TYW3 (tRNA wybutosine-synthesizing protein 3 homolog) in Homo sapiens [Q6IPR3]

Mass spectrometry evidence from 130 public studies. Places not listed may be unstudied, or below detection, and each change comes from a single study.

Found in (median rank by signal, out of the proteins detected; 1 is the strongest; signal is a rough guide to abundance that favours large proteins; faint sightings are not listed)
IMR-90 cells | #2200 of 7500 (1 study)
LPS141 cells | #2500 of 6600 (1 study)
HMy2.C1R cells | #2800 of 7700 (1 study)
K562 cells | #2800 of 7300 (9 studies, middle half 2500 to 4400)
LS180 cells | #3800 of 11000 (1 study)
SK-MEL-147 cells | #3500 of 8000 (1 study)
AML cells | #3400 of 6600 (1 study)
HepG2 cells | #3900 of 8200 (3 studies, 3500 to 5400)
HL-60 cells | #3200 of 5700 (1 study)
cancer cell lines | #3800 of 7300 (1 study)
K029A cells | #3600 of 6300 (1 study)
SK-MEL-28 cells | #4700 of 11000 (1 study)
embryonic stem cells | #4400 of 9300 (2 studies, 3300 to 5500)
THP-1 cells | #3700 of 6200 (1 study)
T-ALL cells | #4100 of 7500 (1 study)
DLD-1 cells | #4500 of 8900 (3 studies, 4200 to 6300)
Jurkat cells | #4100 of 7500 (7 studies, 2200 to 6300)
SUM159PT cells | #3800 of 6400 (1 study)
Huh7 cells | #4100 of 7400 (2 studies, 3500 to 4700)
NCI-H2030 cells | #4300 of 7900 (1 study)
embryoid bodies | #4700 of 9500 (1 study)
MOLT-4 cells | #3800 of 6100 (1 study)
induced pluripotent stem cells | #4600 of 8800 (4 studies, 4300 to 4800)
HEK293T cells (Homo sapiens with Severe acute respiratory syndrome coronavirus 2) | #3600 of 5200 (1 study)
A549 cells | #4400 of 8000 (3 studies, 4300 to 5700)
foreskin fibroblasts | #4700 of 9000 (1 study)
Ramos cells | #4100 of 6700 (2 studies, 3800 to 4300)
pancreatic cancer cells | #3900 of 6300 (1 study)
RS4;11 cells | #3800 of 5800 (1 study)
HEL92.1.7 cells | #3900 of 5800 (1 study)
HEK293 cells | #4400 of 7700 (11 studies, middle half 3900 to 5400)
A375 cells | #4300 of 7100 (4 studies, 3300 to 4800)
ovarian clear cell carcinoma cells | #4000 of 6100 (1 study)
umbilical vein endothelial cells | #4200 of 6700 (1 study)
U2OS cells | #4600 of 8000 (4 studies, 2000 to 6300)
HEK293T cells | #4600 of 8100 (4 studies, 3700 to 5700)
KG-1a cells | #4000 of 6000 (1 study)
LS174T cells | #4000 of 6000 (1 study)
PC-3 cells | #4700 of 8300 (2 studies, 3100 to 6300)
HCT116 cells | #4900 of 9000 (3 studies, 4900 to 5100)
T-REx-293 cells | #4900 of 8900 (1 study)
NALM-6 cells | #4700 of 8100 (1 study)
prostate cancer cells | #4800 of 8400 (2 studies, 4600 to 5000)
A673 cells | #4200 of 6300 (1 study)
urothelial cells (Homo sapiens with BK polyomavirus) | #4600 of 7500 (1 study)
SH-SY5Y cells | #5100 of 9400 (3 studies, 5100 to 5900)
DAOY cells | #4500 of 7000 (1 study)
MM.1S cells | #4400 of 6800 (3 studies, 3400 to 4700)
SW620 cells | #4800 of 7900 (1 study)
SW480 cells | #4900 of 8200 (2 studies, 4500 to 5300)
urothelial cells | #4700 of 7500 (1 study)
PANC-1 cells | #4900 of 8200 (2 studies)
LNCaP cells | #5100 of 8800 (1 study)
BLM cells | #4800 of 7700 (1 study)
SK-MEL-2 cells | #4500 of 6600 (1 study)
U937 cells | #4400 of 6400 (1 study)
MDA-MB-468 cells | #5800 of 11000 (1 study)
giant cell tumor of bone cells | #4700 of 7000 (1 study)
H460 cells | #4500 of 6500 (1 study)
renal proximal tubular epithelial cells | #4900 of 7500 (1 study)
Huh7 cells (Homo sapiens with Severe acute respiratory syndrome coronavirus 2) | #4900 of 7600 (1 study)
osteosarcoma cells | #4700 of 7100 (1 study)
TEX cells | #4600 of 6800 (1 study)
A431 cells | #5000 of 7900 (1 study)
Calu-3 cells (Homo sapiens with Severe acute respiratory syndrome coronavirus 2) | #4900 of 7400 (1 study)
renal proximal tubular epithelial cells (Homo sapiens with BK polyomavirus) | #5000 of 7500 (1 study)
MEG-01 cells | #5000 of 7400 (1 study)
Flp-In 293 cells | #5100 of 7700 (1 study)
LM2 cells | #5000 of 7400 (1 study)
RKO cells | #4900 of 7000 (1 study)
SaOS-2 cells | #4900 of 7000 (1 study)
Ewing sarcoma cells | #5000 of 7300 (1 study)
MD55A3 cells | #5100 of 7700 (1 study)
trophectoderm-like cells | #5400 of 8600 (1 study)
Flp-In T-REx 293 cells | #5400 of 8300 (1 study)
OV81.2 cells | #5000 of 7200 (1 study)
HAP1 cells | #5500 of 8600 (3 studies, 3300 to 6400)
293T cells (Homo sapiens with Severe acute respiratory syndrome coronavirus 2) | #5200 of 7600 (1 study)
lymphoma cell lines | #5700 of 9100 (1 study)
293T cells | #5200 of 7600 (1 study)
MDA-MB-231 cells | #5700 of 8500 (2 studies, 5200 to 6200)
D283 Med cells | #6200 of 9600 (1 study)
HEK293 Flp-In cells | #5900 of 8400 (1 study)
kidney tubular epithelial cells | #6300 of 9200 (1 study)

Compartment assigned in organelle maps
cytosol, including cytoskeleton | HCC827 cells, NCI-H322 cells
nucleus | U2OS cells
cytosol | HEK293 cells

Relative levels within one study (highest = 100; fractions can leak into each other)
BT-549 cells 100, LCC2 cells 74, SK-BR-3 cells 66, HCC1954 cells 65, down to HCC1569 cells 53
HCC38 cells 100, CAL-51 cells 60, MDA-MB-157 cells 54, SUM149PT cells 53, down to T47D cells 32
BT-549 cells 100, MDA-MB-468 cells 75, MDA-MB-453 cells 69, MDA-MB-231 cells 65, down to SUM185PE cells 36
SK-MEL-147 cells 100, LPS141 cells 81, Jurkat cells 66, SK-MEL-2 cells 65, down to MCF7 cells 19

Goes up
SARS-CoV-2 infection (24 h) vs uninfected, in human A549-ACE2 cells: 1.3-fold (n=2)
EBV infection (2 days) vs uninfected, in primary B cells isolated from human peripheral blood and cultured: 2.5-fold (n=3)
EBV infection (4 days) vs uninfected, in primary B cells isolated from human peripheral blood and cultured: 2.7-fold (n=3)
EBV infection (7 days) vs uninfected, in primary B cells isolated from human peripheral blood and cultured: 2.5-fold (n=3)
EBV infection (14 days) vs uninfected, in primary B cells isolated from human peripheral blood and cultured: 2.4-fold (n=3)
EBV infection (28 days) vs uninfected, in primary B cells isolated from human peripheral blood and cultured: 2.1-fold (n=3)
chronic BRAF-inhibitor resistant vs parental, both DMSO-treated, in human K029A melanoma cells: 1.5-fold (n=3)
48 h after enzymatic dissociation vs undissociated monolayer, in human induced pluripotent stem cell-derived retinal pigment epithelium monolayers: 1.3-fold (n=3)

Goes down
embryoid body differentiation vs undifferentiated stem cells, in embryoid bodies differentiated from human HS980 embryonic stem cells vs human HS980 embryonic stem cells: 1.3-fold (n=3)
orthochromatic stage vs polychromatophilic stage, in FACS-sorted erythroid cells from in vitro differentiation of human CD34+ hematopoietic stem and progenitor cells: 1.6-fold (n=4)
5 µM FRB44 vs untreated, in patient-derived GNS166 glioma stem cells cultured as adherent neural stem cell cultures: 2.1-fold (n=4)
5 µM FRB56 vs untreated, in patient-derived GNS166 glioma stem cells cultured as adherent neural stem cell cultures: 2.2-fold (n=4)
FOXRED1 knockout vs wild type, in human HEK293T cells: 2.1-fold (n=3)
NDUFB10 knockout vs wild type, in human HEK293T cells: quantified only in wild type (n=3)
venetoclax-azacitidine resistant subline vs parental, in human HL-60 acute myeloid leukemia cells: 1.6-fold (n=4)
day 6 vs day 0 of neuronal differentiation, in H9 human embryonic stem cells differentiating into induced neurons by NGN2 induction: 1.7-fold (n=2)
day 8 vs day 0 of neuronal differentiation, in H9 human embryonic stem cells differentiating into induced neurons by NGN2 induction: 1.5-fold (n=2)
day 10 vs day 0 of neuronal differentiation, in H9 human embryonic stem cells differentiating into induced neurons by NGN2 induction: 1.8-fold (n=2)
day 12 vs day 0 of neuronal differentiation, in H9 human embryonic stem cells differentiating into induced neurons by NGN2 induction: 2-fold (n=2)
day 17 of differentiation vs day 0, in human induced pluripotent stem cells differentiated into keratinocytes in culture: 2.2-fold (n=5)
day 4 of differentiation vs day 0 iPSCs, in human Ff-I01 iPSCs differentiated into hepatocyte-like cells in 2D culture: 1.6-fold (n=2)
day 7 of differentiation vs day 0 iPSCs, in human Ff-I01 iPSCs differentiated into hepatocyte-like cells in 2D culture: 2.3-fold (n=3)
day 9 of differentiation vs day 0 iPSCs, in human Ff-I01 iPSCs differentiated into hepatocyte-like cells in 2D culture: 2.5-fold (n=3)
day 11 of differentiation vs day 0 iPSCs, in human Ff-I01 iPSCs differentiated into hepatocyte-like cells in 2D culture: 2.9-fold (n=3); this study has 2 more such comparisons
palbociclib (7 days) vs DMSO, in serum-containing medium, in human MDA-MB-231 breast cancer cells: 1.9-fold (n=2)
palbociclib (7 days) vs DMSO, serum-free medium for the last 24 h, in human MDA-MB-231 breast cancer cells: 1.8-fold (n=3)
dexamethasone plus spironolactone 10 µM vs solvent control, in human MM1.S multiple myeloma cells: 1.7-fold (n=4)
ZNF217 knockout vs wild type, in human RC-K8 lymphoma cell clones: 1.6-fold (n=4)
CTCF degradation by IAA (48 h) vs untreated, in human SEM B-cell acute lymphoblastic leukemia cells carrying an auxin-inducible degron on CTCF: 1.3-fold (n=3)
temozolomide for 10 days vs untreated, in human U251 glioblastoma cells under continuous temozolomide treatment: 2.9-fold (n=5)

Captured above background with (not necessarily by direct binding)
K57A-Rlig1 pull-down vs bead control, unstressed cells, in pull-downs with recombinant K57A-Rlig1 from lysates of human HEK293 Rlig1-knockout cells vs pull-downs with beads alone from lysates of human HEK293 Rlig1-knockout cells: quantified only in K57A-Rlig1 (n=3)

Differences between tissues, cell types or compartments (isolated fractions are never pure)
membrane/organelle fraction vs cytosol, resting cells, in Homo sapiens CD4+ T cells: 2.4-fold lower (n=3)
foreskin fibroblasts vs H9 embryonic stem cells, in Homo sapiens: 1.6-fold lower (n=3)
nucleus vs cytosol, in human neural stem cells: 2.6-fold lower (n=4)

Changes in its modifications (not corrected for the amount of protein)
S236 phosphorylation (Q6IPR3): cisplatin for 24 h vs untreated, V5-CT45 cells, in human OVCAR5 ovarian cancer cells: quantified only in CT45 untreated (n=4)
S236 phosphorylation (Q6IPR3): USP7 inhibitor (2 h) vs untreated, in human retinal pigment epithelial cells: 1.5-fold lower (n=3)
S236 phosphorylation (Q6IPR3): USP7 inhibitor (4 h) vs untreated, in human retinal pigment epithelial cells: 1.7-fold lower (n=2)